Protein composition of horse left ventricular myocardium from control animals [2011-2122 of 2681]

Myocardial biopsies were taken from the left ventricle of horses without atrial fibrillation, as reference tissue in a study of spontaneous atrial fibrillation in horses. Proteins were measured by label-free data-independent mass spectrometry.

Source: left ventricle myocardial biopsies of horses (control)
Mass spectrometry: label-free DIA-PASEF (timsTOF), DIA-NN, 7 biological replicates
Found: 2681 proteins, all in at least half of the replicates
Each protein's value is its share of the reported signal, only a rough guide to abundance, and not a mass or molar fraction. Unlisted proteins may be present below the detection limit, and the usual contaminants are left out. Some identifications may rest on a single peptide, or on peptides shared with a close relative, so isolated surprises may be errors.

{"rank": 2011, "symbol": "MMACHC", "protein name": "Isoform of F6U012, Cyanocobalamin reductase / alkylcobalamin dealkylase", "abundance (ppm)": 21, "found in": "7/7"}
{"rank": 2012, "symbol": "PPP6C", "protein name": "Isoform of F6VRC2, Serine/threonine-protein phosphatase", "abundance (ppm)": 21, "found in": "7/7"}
{"rank": 2013, "symbol": "ATXN2", "protein name": "Ataxin 2", "abundance (ppm)": 21, "found in": "7/7"}
{"rank": 2014, "symbol": "LYZ", "protein name": "Lysozyme", "abundance (ppm)": 21, "found in": "6/7"}
{"rank": 2015, "symbol": "ABCB10", "protein name": "ATP binding cassette subfamily B member 10", "abundance (ppm)": 21, "found in": "7/7"}
{"rank": 2016, "symbol": "PAIP1", "protein name": "Poly(A) binding protein interacting protein 1", "abundance (ppm)": 20, "found in": "6/7"}
{"rank": 2017, "symbol": "CHMP4B", "protein name": "Charged multivesicular body protein 4B", "abundance (ppm)": 20, "found in": "7/7"}
{"rank": 2018, "symbol": "YBX1", "protein name": "Isoform of A0A9L0T6U4, Y-box binding protein 1", "abundance (ppm)": 20, "found in": "7/7"}
{"rank": 2019, "symbol": "COMTD1", "protein name": "Isoform of A0A9L0RNK8, Catechol-O-methyltransferase domain containing 1", "abundance (ppm)": 20, "found in": "6/7"}
{"rank": 2020, "symbol": "PPP2R5A", "protein name": "Isoform of A0A3Q2IAE4, Serine/threonine-protein phosphatase 2A 56 kDa regulatory subunit", "abundance (ppm)": 20, "found in": "4/7"}
{"rank": 2021, "symbol": "F10", "protein name": "Coagulation factor X", "abundance (ppm)": 20, "found in": "7/7"}
{"rank": 2022, "symbol": "RUVBL1", "protein name": "Isoform of A0A9L0RH46, RuvB-like helicase", "abundance (ppm)": 20, "found in": "7/7"}
{"rank": 2023, "symbol": "MAPRE2", "protein name": "Isoform of A0A9L0S1G0, Microtubule associated protein RP/EB family member 2", "abundance (ppm)": 20, "found in": "7/7"}
{"rank": 2024, "symbol": "COTL1", "protein name": "Isoform of A0A9L0RRM0, ADF-H domain-containing protein", "abundance (ppm)": 20, "found in": "7/7"}
{"rank": 2025, "symbol": "ILKAP", "protein name": "Isoform of A0A5F5PR48, ILK associated serine/threonine phosphatase", "abundance (ppm)": 20, "found in": "7/7"}
{"rank": 2026, "symbol": "PSMB9", "protein name": "Proteasome subunit beta", "abundance (ppm)": 20, "found in": "7/7"}
{"rank": 2027, "symbol": "PEF1", "protein name": "Penta-EF-hand domain containing 1", "abundance (ppm)": 20, "found in": "6/7"}
{"rank": 2028, "symbol": "AAMP", "protein name": "Angio associated migratory cell protein", "abundance (ppm)": 20, "found in": "6/7"}
{"rank": 2029, "symbol": "LMAN2", "protein name": "Lectin, mannose binding 2", "abundance (ppm)": 20, "found in": "7/7"}
{"rank": 2030, "symbol": "ILVBL", "protein name": "2-hydroxyacyl-CoA lyase 2", "abundance (ppm)": 20, "found in": "7/7"}
{"rank": 2031, "symbol": "RPL19", "protein name": "Isoform of A0A9L0T8M5, Uncharacterized protein", "abundance (ppm)": 20, "found in": "4/7"}
{"rank": 2032, "symbol": "PTBP1", "protein name": "Isoform of A0A9L0S312, Polypyrimidine tract-binding protein 1", "abundance (ppm)": 20, "found in": "6/7"}
{"rank": 2033, "symbol": "PPP3CB", "protein name": "Serine/threonine-protein phosphatase", "abundance (ppm)": 20, "found in": "6/7"}
{"rank": 2034, "symbol": "NDUFAF4", "protein name": "NADH dehydrogenase [ubiquinone] 1 alpha subcomplex assembly factor 4", "abundance (ppm)": 20, "found in": "6/7"}
{"rank": 2035, "symbol": "ABCB8", "protein name": "Isoform of A0A3Q2HRH4, ATP binding cassette subfamily B member 8", "abundance (ppm)": 20, "found in": "7/7"}
{"rank": 2036, "symbol": "TATDN3", "protein name": "Isoform of A0A9L0RI01, TatD DNase domain containing 3", "abundance (ppm)": 20, "found in": "7/7"}
{"rank": 2037, "symbol": "RAB3GAP2", "protein name": "Isoform of F7DAH6, RAB3 GTPase activating non-catalytic protein subunit 2", "abundance (ppm)": 20, "found in": "5/7"}
{"rank": 2038, "symbol": "RBBP9", "protein name": "RB binding protein 9, serine hydrolase", "abundance (ppm)": 20, "found in": "5/7"}
{"rank": 2039, "symbol": "LOC100054688", "protein name": "Isoform of A0A9L0RKU6, Xanthine dehydrogenase/oxidase", "abundance (ppm)": 20, "found in": "7/7"}
{"rank": 2040, "symbol": "WDR12", "protein name": "WD repeat domain 12", "abundance (ppm)": 20, "found in": "5/7"}
{"rank": 2041, "symbol": "LOC100034005", "protein name": "Large ribosomal subunit protein uL22", "abundance (ppm)": 20, "found in": "7/7"}
{"rank": 2042, "symbol": "FKBP5", "protein name": "Isoform of F7BHG1, peptidylprolyl isomerase", "abundance (ppm)": 20, "found in": "5/7"}
{"rank": 2043, "symbol": "TIMM9", "protein name": "Mitochondrial import inner membrane translocase subunit", "abundance (ppm)": 20, "found in": "7/7"}
{"rank": 2044, "symbol": "MTR", "protein name": "Isoform of F7A7C7, 5-methyltetrahydrofolate-homocysteine methyltransferase", "abundance (ppm)": 20, "found in": "7/7"}
{"rank": 2045, "symbol": "MYH14", "protein name": "Isoform of A0A9L0STC4, Myosin heavy chain 14", "abundance (ppm)": 20, "found in": "5/7"}
{"rank": 2046, "symbol": "RPN2", "protein name": "Isoform of F7A3I2, Dolichyl-diphosphooligosaccharide--protein glycosyltransferase subunit 2", "abundance (ppm)": 20, "found in": "6/7"}
{"rank": 2047, "symbol": "RPS15A", "protein name": "40S ribosomal protein S15a", "abundance (ppm)": 20, "found in": "7/7"}
{"rank": 2048, "symbol": "FBXO6", "protein name": "Isoform of A0A9L0RMI6, F-box protein 6", "abundance (ppm)": 20, "found in": "7/7"}
{"rank": 2049, "symbol": "PPP1R8", "protein name": "Isoform of F6YTY2, Protein phosphatase 1 regulatory subunit 8", "abundance (ppm)": 20, "found in": "7/7"}
{"rank": 2050, "symbol": "NDUFAF3", "protein name": "NADH dehydrogenase [ubiquinone] 1 alpha subcomplex assembly factor 3", "abundance (ppm)": 20, "found in": "7/7"}
{"rank": 2051, "symbol": "TBCE", "protein name": "Isoform of A0A9L0RU95, Tubulin folding cofactor E", "abundance (ppm)": 20, "found in": "6/7"}
{"rank": 2052, "symbol": "FUCA1", "protein name": "Alpha-L-fucosidase", "abundance (ppm)": 19, "found in": "6/7"}
{"rank": 2053, "symbol": "CCDC43", "protein name": "Coiled-coil domain containing 43", "abundance (ppm)": 19, "found in": "7/7"}
{"rank": 2054, "symbol": "JMJD7", "protein name": "Isoform of A0A3Q2LJZ4, Phospholipase A2, group IVB (cytosolic)", "abundance (ppm)": 19, "found in": "7/7"}
{"rank": 2055, "symbol": "AZU1", "protein name": "Azurocidin 1", "abundance (ppm)": 19, "found in": "7/7"}
{"rank": 2056, "symbol": "PHF5A", "protein name": "Isoform of F6VHY1, PHD finger protein 5A", "abundance (ppm)": 19, "found in": "6/7"}
{"rank": 2057, "symbol": "EIF4A3", "protein name": "Eukaryotic translation initiation factor 4A3", "abundance (ppm)": 19, "found in": "6/7"}
{"rank": 2058, "symbol": "ITSN1", "protein name": "Isoform of F7BIS4, Intersectin 1", "abundance (ppm)": 19, "found in": "7/7"}
{"rank": 2059, "symbol": "FXR2", "protein name": "Isoform of A0A9L0S6B9, FMR1 autosomal homolog 2", "abundance (ppm)": 19, "found in": "7/7"}
{"rank": 2060, "symbol": "LOC100053468", "protein name": "glutathione transferase", "abundance (ppm)": 19, "found in": "5/7"}
{"rank": 2061, "symbol": "ACTR1B", "protein name": "Isoform of A0A3Q2GZP6, Actin related protein 1B", "abundance (ppm)": 19, "found in": "7/7"}
{"rank": 2062, "symbol": "MRPL22", "protein name": "Isoform of F6QBM1, Large ribosomal subunit protein uL22m", "abundance (ppm)": 19, "found in": "6/7"}
{"rank": 2063, "symbol": "MARS1", "protein name": "Isoform of A0A9L0SD70, Methionine--tRNA ligase, cytoplasmic", "abundance (ppm)": 19, "found in": "6/7"}
{"rank": 2064, "symbol": "UBE2H", "protein name": "Isoform of F6TMW7, Ubiquitin conjugating enzyme E2 H", "abundance (ppm)": 19, "found in": "6/7"}
{"rank": 2065, "symbol": "PTX3", "protein name": "Pentraxin family member", "abundance (ppm)": 19, "found in": "4/7"}
{"rank": 2066, "symbol": "HMGN2", "protein name": "Uncharacterized protein", "abundance (ppm)": 19, "found in": "6/7"}
{"rank": 2067, "symbol": "SPTB", "protein name": "Isoform of A0A3Q2HTV6, Spectrin beta chain", "abundance (ppm)": 19, "found in": "7/7"}
{"rank": 2068, "symbol": "THUMPD3", "protein name": "Isoform of A0A9L0TJ36, THUMP domain containing 3", "abundance (ppm)": 19, "found in": "7/7"}
{"rank": 2069, "symbol": "TANC1", "protein name": "Isoform of A0A3Q2I8M9, Tetratricopeptide repeat, ankyrin repeat and coiled-coil containing 1", "abundance (ppm)": 19, "found in": "6/7"}
{"rank": 2070, "symbol": "PRKAR2B", "protein name": "Protein kinase cAMP-dependent type II regulatory subunit beta", "abundance (ppm)": 19, "found in": "7/7"}
{"rank": 2071, "symbol": "MSH6", "protein name": "Isoform of A0A3Q2ID12, DNA mismatch repair protein", "abundance (ppm)": 19, "found in": "7/7"}
{"rank": 2072, "symbol": "CAB39", "protein name": "Isoform of A0A9L0R8V1, Calcium binding protein 39", "abundance (ppm)": 19, "found in": "6/7"}
{"rank": 2073, "symbol": "EPN1", "protein name": "Isoform of F6TPZ7, Epsin 1", "abundance (ppm)": 19, "found in": "7/7"}
{"rank": 2074, "symbol": "CCDC13", "protein name": "Isoform of A0A3Q2I488, Coiled-coil domain containing 13", "abundance (ppm)": 19, "found in": "6/7"}
{"rank": 2075, "symbol": "NSF", "protein name": "Isoform of F7DGE2, Vesicle-fusing ATPase", "abundance (ppm)": 19, "found in": "5/7"}
{"rank": 2076, "symbol": "TRIP10", "protein name": "Thyroid hormone receptor interactor 10", "abundance (ppm)": 19, "found in": "5/7"}
{"rank": 2077, "symbol": "CORO1C", "protein name": "Coronin", "abundance (ppm)": 19, "found in": "6/7"}
{"rank": 2078, "symbol": "ATAD1", "protein name": "Isoform of A0A9L0SYX6, ATPase family AAA domain containing 1", "abundance (ppm)": 19, "found in": "6/7"}
{"rank": 2079, "symbol": "RPL23A", "protein name": "Uncharacterized protein", "abundance (ppm)": 19, "found in": "6/7"}
{"rank": 2080, "symbol": "UBXN10", "protein name": "UBX domain protein 10", "abundance (ppm)": 19, "found in": "4/7"}
{"rank": 2081, "symbol": "PTPRK", "protein name": "Isoform of A0A5F5Q018, protein-tyrosine-phosphatase", "abundance (ppm)": 19, "found in": "7/7"}
{"rank": 2082, "symbol": "NLRX1", "protein name": "Isoform of F6UGN9, NLR family member X1", "abundance (ppm)": 19, "found in": "5/7"}
{"rank": 2083, "symbol": "TSSC4", "protein name": "Tumor suppressing subtransferable candidate 4", "abundance (ppm)": 19, "found in": "5/7"}
{"rank": 2084, "symbol": "MYOT", "protein name": "Isoform of A0A9L0SLA5, Myotilin", "abundance (ppm)": 18, "found in": "7/7"}
{"rank": 2085, "symbol": "TIPRL", "protein name": "TOR signaling pathway regulator", "abundance (ppm)": 18, "found in": "6/7"}
{"rank": 2086, "symbol": "SNRPC", "protein name": "Isoform of F6ZQ11, U1 small nuclear ribonucleoprotein C", "abundance (ppm)": 18, "found in": "7/7"}
{"rank": 2087, "symbol": "CHMP3", "protein name": "Isoform of A0A9L0TRC0, Charged multivesicular body protein 3", "abundance (ppm)": 18, "found in": "5/7"}
{"rank": 2088, "symbol": "TPD52L2", "protein name": "Isoform of A0A9L0RZY2, TPD52 like 2", "abundance (ppm)": 18, "found in": "6/7"}
{"rank": 2089, "symbol": "NIBAN1", "protein name": "Isoform of A0A9L0THA7, Niban apoptosis regulator 1", "abundance (ppm)": 18, "found in": "7/7"}
{"rank": 2090, "symbol": "CORO6", "protein name": "Isoform of A0A9L0SJM1, Coronin", "abundance (ppm)": 18, "found in": "7/7"}
{"rank": 2091, "symbol": "NPC2", "protein name": "Isoform of F7CIW5, NPC intracellular cholesterol transporter 2", "abundance (ppm)": 18, "found in": "7/7"}
{"rank": 2092, "symbol": "EDF1", "protein name": "Endothelial differentiation related factor 1", "abundance (ppm)": 18, "found in": "7/7"}
{"rank": 2093, "symbol": "PSME2", "protein name": "Proteasome activator subunit 2", "abundance (ppm)": 18, "found in": "7/7"}
{"rank": 2094, "symbol": "CUL2", "protein name": "Isoform of A0A9L0TEB6, Cullin 2", "abundance (ppm)": 18, "found in": "6/7"}
{"rank": 2095, "symbol": "CTPS1", "protein name": "Isoform of A0A9L0RBM7, CTP synthase", "abundance (ppm)": 18, "found in": "6/7"}
{"rank": 2096, "symbol": "LOC100061598", "protein name": "EF-hand domain-containing protein", "abundance (ppm)": 18, "found in": "6/7"}
{"rank": 2097, "symbol": "RBP2", "protein name": "Retinol binding protein 2", "abundance (ppm)": 18, "found in": "5/7"}
{"rank": 2098, "symbol": "MTAP", "protein name": "S-methyl-5'-thioadenosine phosphorylase", "abundance (ppm)": 18, "found in": "6/7"}
{"rank": 2099, "symbol": "PROZ", "protein name": "Protein Z, vitamin K dependent plasma glycoprotein", "abundance (ppm)": 18, "found in": "7/7"}
{"rank": 2100, "symbol": "SNRPD2", "protein name": "Small nuclear ribonucleoprotein Sm D2", "abundance (ppm)": 18, "found in": "7/7"}
{"rank": 2101, "symbol": "ARRB1", "protein name": "Arrestin beta 1", "abundance (ppm)": 18, "found in": "7/7"}
{"rank": 2102, "symbol": "ALCAM", "protein name": "Isoform of A0A9L0TGI1, Activated leukocyte cell adhesion molecule", "abundance (ppm)": 18, "found in": "7/7"}
{"rank": 2103, "symbol": "EEFSEC", "protein name": "Isoform of F6XR35, Eukaryotic elongation factor, selenocysteine-tRNA specific", "abundance (ppm)": 18, "found in": "6/7"}
{"rank": 2104, "symbol": "TEX264", "protein name": "Testis expressed 264, ER-phagy receptor", "abundance (ppm)": 18, "found in": "4/7"}
{"rank": 2105, "symbol": "CCAR2", "protein name": "Cell cycle and apoptosis regulator 2", "abundance (ppm)": 18, "found in": "7/7"}
{"rank": 2106, "symbol": "TMEM126A", "protein name": "Isoform of F6RI92, Transmembrane protein 126A", "abundance (ppm)": 18, "found in": "7/7"}
{"rank": 2107, "symbol": "SDHAF2", "protein name": "Succinate dehydrogenase complex assembly factor 2", "abundance (ppm)": 18, "found in": "7/7"}
{"rank": 2108, "symbol": "ACOT7", "protein name": "Isoform of A0A9L0SR28, Acyl-CoA thioesterase 7", "abundance (ppm)": 18, "found in": "4/7"}
{"rank": 2109, "symbol": "DNAJA3", "protein name": "Isoform of F6QBH0, DnaJ heat shock protein family (Hsp40) member A3", "abundance (ppm)": 17, "found in": "7/7"}
{"rank": 2110, "symbol": "SELENOW", "protein name": "Selenoprotein W", "abundance (ppm)": 17, "found in": "4/7"}
{"rank": 2111, "symbol": "CHMP2B", "protein name": "Charged multivesicular body protein 2B", "abundance (ppm)": 17, "found in": "6/7"}
{"rank": 2112, "symbol": "ACTR10", "protein name": "Actin related protein 10", "abundance (ppm)": 17, "found in": "6/7"}
{"rank": 2113, "symbol": "RBM14", "protein name": "Isoform of A0A9L0SZX2, RNA binding motif protein 14", "abundance (ppm)": 17, "found in": "6/7"}
{"rank": 2114, "symbol": "SRM", "protein name": "Spermidine synthase", "abundance (ppm)": 17, "found in": "7/7"}
{"rank": 2115, "symbol": "VASP", "protein name": "Vasodilator stimulated phosphoprotein", "abundance (ppm)": 17, "found in": "7/7"}
{"rank": 2116, "symbol": "BCKDK", "protein name": "Isoform of A0A3Q2GSP2, Branched chain keto acid dehydrogenase kinase", "abundance (ppm)": 17, "found in": "6/7"}
{"rank": 2117, "symbol": "ALDH18A1", "protein name": "Isoform of A0A9L0T4P7, Aldehyde dehydrogenase 18 family member A1", "abundance (ppm)": 17, "found in": "6/7"}
{"rank": 2118, "symbol": "DCTN3", "protein name": "Isoform of F6ZVN7, Dynactin subunit 3", "abundance (ppm)": 17, "found in": "5/7"}
{"rank": 2119, "symbol": "ADD1", "protein name": "Isoform of A0A3Q2H191, Adducin 1", "abundance (ppm)": 17, "found in": "7/7"}
{"rank": 2120, "symbol": "CASP6", "protein name": "Isoform of F6VBW6, Caspase 6", "abundance (ppm)": 17, "found in": "4/7"}
{"rank": 2121, "symbol": "NCALD", "protein name": "Neurocalcin delta", "abundance (ppm)": 17, "found in": "6/7"}
{"rank": 2122, "symbol": "DNAJC11", "protein name": "Isoform of A0A3Q2H4J2, DnaJ heat shock protein family (Hsp40) member C11", "abundance (ppm)": 17, "found in": "7/7"}